Tricalbin-3 (TCB3) in Saccharomyces cerevisiae [Q03640]

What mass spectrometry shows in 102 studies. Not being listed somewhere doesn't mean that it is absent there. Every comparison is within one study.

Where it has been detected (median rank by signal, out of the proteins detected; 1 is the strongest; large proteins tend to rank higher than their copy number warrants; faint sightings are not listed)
  cultured cells: no. 540 of 3000 (81 studies, middle half 420 to 780)
  colonies: no. 610 of 2500 (1 study)
  meiotic cells: no. 840 of 2600 (1 study)

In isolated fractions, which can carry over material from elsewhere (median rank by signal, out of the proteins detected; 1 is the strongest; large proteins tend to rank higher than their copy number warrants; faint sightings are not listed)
  cultured cells, ER membranes, Rtn1 immunoisolation: no. 2 of 1600 (1 study)
  cultured cells, ER membranes, Elo3 immunoisolation: no. 8 of 2100 (1 study)
  cultured cells, carbonate-washed membranes: no. 17 of 2900 (1 study)
  cultured cells, vacuolar membrane: no. 30 of 2600 (1 study)
  cultured cells, vacuoles: no. 64 of 1600 (4 studies, 40 to 480)
  cultured cells, crude membranes: no. 110 of 3500 (1 study)
  cultured cells, insoluble fraction: no. 200 of 3000 (2 studies, 140 to 260)
  cultured cells, chromatin: no. 280 of 4300 (2 studies, 160 to 380)
  cultured cells, pellet fraction (high molecular weight complexes): no. 140 of 830 (1 study)
  cultured cells, ribosomes: no. 260 of 1900 (1 study)
  cultured cells, 1,000 g pellet: no. 420 of 3900 (1 study)
  cultured cells, 3,000 g pellet: no. 480 of 3900 (1 study)
  cultured cells, 6,000 g pellet: no. 490 of 4000 (1 study)
  cultured cells, 12,000 g pellet: no. 490 of 3600 (1 study)
  cultured cells, mitochondria: no. 480 of 2900 (4 studies, 110 to 1100)
  cultured cells, nucleus: no. 560 of 3400 (2 studies, 180 to 940)
  cultured cells, 24,000 g pellet: no. 1000 of 3400 (1 study)

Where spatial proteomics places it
  endoplasmic reticulum: yeast cells

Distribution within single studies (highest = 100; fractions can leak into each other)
  fractions of cultured cells: ER membranes, Rtn1 immunoisolation 100, carbonate-washed membranes 17, crude membranes 7, whole 2
  fractions of cultured cells: 30 kDa filter retentate 100, 100 kDa filter retentate 66, 50 kDa filter retentate 42
  fractions of cultured cells: 1,000 g pellet 100, 3,000 g pellet 89, 6,000 g pellet 68, 12,000 g pellet 54, down to cytosol 1

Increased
  10 h vs 0 h in sporulation medium, in diploid SK1 budding yeast cells: 1.6-fold (n=3)

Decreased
  Zeocin vs untreated, in wild-type cells, in chromatin fraction of alpha-factor G1-arrested Saccharomyces cerevisiae cells: 1.5-fold (n=3)
  glycerol-evolved clones vs parental strain, grown in the glycerol evolution medium, in diploid wine yeast Saccharomyces cerevisiae cultures grown in the glycerol evolution medium (glycerol, phenylalanine, threonine): 2.2-fold (n=3)
  42 °C for 60 min vs 25 °C, Hsf1-depleted Msn2/4-deleted cells, in Saccharomyces cerevisiae cells: 1.9-fold (n=3)
  37 °C for 60 min vs 25 °C, Hsf1-depleted Msn2/4-deleted cells, in Saccharomyces cerevisiae cells: 1.7-fold (n=3)
  Hsf1 depletion with Msn2/Msn4 deletion vs wild type, at 37 °C for 60 min, in Saccharomyces cerevisiae cells: 1.9-fold (n=3)
  41°C for 4 h vs 25°C, in wild-type, in Saccharomyces cerevisiae BY4741 cells grown in YPD: 1.7-fold (n=3)
  desiccated and rehydrated soluble fraction vs total lysate, in clarified lysate of Saccharomyces cerevisiae BY4742 cells from log-phase culture: 2.7-fold (n=3)

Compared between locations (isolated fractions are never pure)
  pellet vs supernatant fraction, unstressed, in high-speed sedimentation fractions of cross-linked lysate of Saccharomyces cerevisiae cells expressing Myc-tagged Tpk3: 14-fold higher (n=3)
  Elo3-isolated ER membranes vs whole cell lysate, in Saccharomyces cerevisiae cells expressing Elo3 bait grown in SCD complete medium: 17-fold higher (n=3)
  Rtn1-isolated ER membranes vs whole cell lysate, in Saccharomyces cerevisiae cells expressing Rtn1 bait grown in SCD complete medium: 21-fold higher (n=3)

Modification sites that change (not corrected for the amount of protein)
  S112 phosphorylation (Q03640): starvation vs exponential growth, in Saccharomyces cerevisiae BY4741 cells: 2.7-fold lower (n=2)
  S1223 phosphorylation (Q03640): starvation vs exponential growth, in Saccharomyces cerevisiae BY4741 cells: 3.3-fold higher (n=2)
  S1330 phosphorylation (Q03640): nitrogen starvation vs exponential growth, wild type, in Saccharomyces cerevisiae wild-type cells grown in synthetic dextrose complete medium: 2.6-fold higher (n=6)
  S1335 phosphorylation (Q03640): heat shock vs exponential growth, both untreated, in Saccharomyces cerevisiae cells grown in SD medium: quantified only in exponential untreated (n=3)
  S1340 phosphorylation (Q03640): PKA inhibitor vs untreated, in exponential growth, in Saccharomyces cerevisiae cells grown in SD medium: 2.9-fold higher (n=3)
  S1340 phosphorylation (Q03640): 8 days of starvation vs exponential growth, both untreated, in Saccharomyces cerevisiae cells grown in SD medium: 7.7-fold higher (n=3)
  S1342 phosphorylation (Q03640): 8 days of starvation vs exponential growth, both untreated, in Saccharomyces cerevisiae cells grown in SD medium: 17-fold lower (n=3)
  S1342 phosphorylation (Q03640): starvation vs exponential growth, in Saccharomyces cerevisiae BY4741 cells: 2.7-fold lower (n=2)
  S1346 phosphorylation (Q03640): heat shock vs exponential growth, both untreated, in Saccharomyces cerevisiae cells grown in SD medium: 2.7-fold higher (n=3)
  S1346 phosphorylation (Q03640): nitrogen starvation vs exponential growth, wild type, in Saccharomyces cerevisiae wild-type cells grown in synthetic dextrose complete medium: 1.8-fold higher (n=6)
  S1346 phosphorylation (Q03640): starvation vs exponential growth, in Saccharomyces cerevisiae BY4741 cells: 2.7-fold higher (n=2)
  S1354 phosphorylation (Q03640): starvation vs exponential growth, in Saccharomyces cerevisiae BY4741 cells: 1.8-fold lower (n=2)
  S1371 phosphorylation (Q03640): rapamycin for 1 h vs untreated, in npr1 deletion cells, in Saccharomyces cerevisiae cells grown in synthetic dextrose complete medium: 1.6-fold lower (n=3)
  S1371 phosphorylation (Q03640): nitrogen starvation vs exponential growth, wild type, in Saccharomyces cerevisiae wild-type cells grown in synthetic dextrose complete medium: 1.6-fold lower (n=6)
  S1373 phosphorylation (Q03640): rim15 deletion vs wild type, both treated with rapamycin for 1 h, in Saccharomyces cerevisiae cells grown in synthetic dextrose complete medium: 2.7-fold lower (n=3)
  S1373 phosphorylation (Q03640): nitrogen starvation vs exponential growth, wild type, in Saccharomyces cerevisiae wild-type cells grown in synthetic dextrose complete medium: 1.9-fold lower (n=6)
  S1373 phosphorylation (Q03640): starvation vs exponential growth, in Saccharomyces cerevisiae BY4741 cells: quantified only in Exponential (n=2)
  S140 phosphorylation (Q03640): rapamycin for 1 h vs untreated, in npr1 deletion cells, in Saccharomyces cerevisiae cells grown in synthetic dextrose complete medium: 1.6-fold lower (n=3)
  S1400 and/or S1403 phosphorylation (Q03640): starvation vs exponential growth, in Saccharomyces cerevisiae BY4741 cells: 2.6-fold lower (n=2)
  S1404 phosphorylation (Q03640): starvation vs exponential growth, in Saccharomyces cerevisiae BY4741 cells: 2.9-fold lower (n=2)
  S67 phosphorylation (Q03640): nitrogen starvation vs exponential growth, wild type, in Saccharomyces cerevisiae wild-type cells grown in synthetic dextrose complete medium: 1.5-fold higher (n=6)
  S89 phosphorylation (Q03640): starvation vs exponential growth, in Saccharomyces cerevisiae BY4741 cells: 11-fold higher (n=2)
  S96 phosphorylation (Q03640): nitrogen starvation vs exponential growth, wild type, in Saccharomyces cerevisiae wild-type cells grown in synthetic dextrose complete medium: 5.2-fold higher (n=6)
  S97 phosphorylation (Q03640): rim15 deletion vs wild type, both treated with rapamycin for 1 h, in Saccharomyces cerevisiae cells grown in synthetic dextrose complete medium: 2.7-fold higher (n=3)
  S97 phosphorylation (Q03640): heat shock vs exponential growth, both untreated, in Saccharomyces cerevisiae cells grown in SD medium: 1.9-fold higher (n=3)
  S97 phosphorylation (Q03640): nitrogen starvation vs exponential growth, wild type, in Saccharomyces cerevisiae wild-type cells grown in synthetic dextrose complete medium: 5.2-fold higher (n=6)